Title: Interferon induced protein with tetratricopeptide repeats 5 (IFIT5), Sus scrofa

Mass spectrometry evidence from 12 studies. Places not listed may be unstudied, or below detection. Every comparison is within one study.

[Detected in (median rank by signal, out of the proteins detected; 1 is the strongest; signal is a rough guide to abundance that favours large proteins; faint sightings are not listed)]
  stomach fundus; rank 490 of 2400 (1 study)
  lung; rank 540 of 920 (1 study)
  distal colon; rank 1500 of 3200 (1 study)
  right atrium; rank 1900 of 5200 (1 study)
  endometrium; rank 2000 of 5100 (1 study)
  liver; rank 2100 of 5600 (1 study)
  left atrium; rank 2100 of 5200 (1 study)
  duodenum; rank 1800 of 3500 (1 study)
  lung; rank 2400 of 6100 (1 study)
  left ventricle; rank 2400 of 5000 (1 study)
  right ventricle; rank 2400 of 5000 (1 study)
  stomach pylorus; rank 2000 of 3000 (1 study)
  anterior pituitary cells; rank 2900 of 6400 (1 study)
  lung lower lobe; rank 2100 of 3200 (1 study)
  pancreatic ductal organoids; rank 3600 of 8300 (1 study)
  pancreas; rank 3900 of 6500 (2 studies, 3600 to 4100)

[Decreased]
  240 days vs 60 days of age [backfat of Ningxiang barrow pigs]: 1.3-fold (n=3)